== Mus musculus Trim46 (Tripartite motif-containing protein 46) ==

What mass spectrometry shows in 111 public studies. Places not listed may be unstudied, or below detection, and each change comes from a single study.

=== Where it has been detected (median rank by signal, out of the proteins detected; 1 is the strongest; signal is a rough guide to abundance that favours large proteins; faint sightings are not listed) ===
- dentate gyrus granule cell layer	no. 680 of 3700 (1 study)
- hippocampal CA pyramidal cell layer	no. 840 of 3800 (1 study)
- cortical neurons (Mus musculus with West Nile virus)	no. 1200 of 4800 (1 study)
- cortical neurons	no. 1500 of 5500 (6 studies, 1000 to 2500)
- primary neurons	no. 2100 of 9200 (1 study)
- hippocampal neurons	no. 2000 of 7300 (2 studies, 1300 to 2600)
- forebrain excitatory neurons	no. 1700 of 4700 (1 study)
- striatum	no. 2000 of 5700 (7 studies, 1200 to 3100)
- thalamus	no. 2500 of 8800 (1 study)
- dentate gyrus	no. 2000 of 4700 (1 study)
- brain	no. 2300 of 5800 (32 studies, middle half 1600 to 2900)
- cortex	no. 2000 of 4200 (1 study)
- cerebral cortex	no. 2200 of 4800 (14 studies, middle half 1700 to 2600)
- hippocampus	no. 2200 of 4800 (27 studies, middle half 1700 to 2600)
- cultured hippocampal neurons	no. 2100 of 4400 (1 study)
- dorsal root ganglion	no. 3100 of 8800 (2 studies, 2900 to 3300)
- cortico-hippocampal neurons	no. 2100 of 4000 (1 study)
- frontal cortex	no. 2600 of 5400 (2 studies, 2200 to 2900)
- lung	no. 3300 of 8800 (2 studies, 2500 to 4100)
- prefrontal cortex	no. 2600 of 5600 (4 studies, 1600 to 3000)
- inhibitory forebrain neurons	no. 2500 of 3800 (1 study)
- midbrain	no. 2900 of 5100 (1 study)
- cerebellum	no. 3400 of 6600 (5 studies, 2400 to 3600)
- hypothalamus	no. 3700 of 6700 (4 studies, 3400 to 4500)
- liver	no. 3800 of 5700 (3 studies, 3200 to 6400)
- nucleus accumbens	no. 3700 of 5400 (1 study)
- kidney	no. 6900 of 11000 (1 study)

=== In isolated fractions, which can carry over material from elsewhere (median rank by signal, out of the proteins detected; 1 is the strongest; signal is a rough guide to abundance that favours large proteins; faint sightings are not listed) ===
- cerebral cortex, synaptoneurosomes	no. 2000 of 8600 (1 study)

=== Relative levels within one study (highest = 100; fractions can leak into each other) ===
- brain 100, liver 21, kidney 17
- frontal cortex 100, hippocampus 73, olfactory bulb 71, striatum 69, down to cerebellum 50

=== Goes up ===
- glutamate (30 min) vs untreated — cultured primary cortical neurons from mouse embryos (DIV7) — 1.7× (n=3)
- CMTR1 conditional knockout (Emx1-Cre) vs wild type — hippocampus of 10-week-old male mice — 1.3× (n=4)
- 450 mOsm/l medium vs 350 mOsm/l control, both at 37 °C — quiescent primary lung fibroblasts from mice, grown to confluence in culture — 1.8× (n=2)
- 32 °C vs 37 °C, both in 350 mOsm/l medium — quiescent primary lung fibroblasts from mice, grown to confluence in culture — 1.5× (n=2)
- E15.5 vs E14 — neocortex lysate of CD-1 mice — 6× (n=3)
- P0 vs E17 — neocortex lysate of CD-1 mice — 1.7× (n=3)

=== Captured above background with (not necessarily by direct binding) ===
- Anxa1-Cre APEX2 pull-down vs Cre-negative control, Lrrk2 G2019S vehicle — streptavidin pull-downs of APEX2-biotinylated proteins from the substantia nigra pars compacta of adult mice with Anxa1-Cre-targeted dopamine neurons — quantified only in G2019S vehicle (n=3)

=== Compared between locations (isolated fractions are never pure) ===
- cerebellum vs hippocampus, males — Mus musculus synaptic membranes — 1.8× lower (n=4)
- cerebellum vs frontal cortex — Mus musculus — 2× lower (n=8)
- dorsal spinal cord vs dorsal root ganglia — Mus musculus — 1.5× lower (n=6)
- kidney vs brain — Mus musculus — 6.1× lower (n=2)
- liver vs brain — Mus musculus — 4.9× lower (n=2)

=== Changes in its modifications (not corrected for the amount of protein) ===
- S79 phosphorylation (Q7TNM2): HBSS starvation (1 h) vs fed DMEM, in ULK1-re-expressing cells — ULK1/ULK2 double knockout mouse embryonic fibroblasts — 3.2× higher (n=5)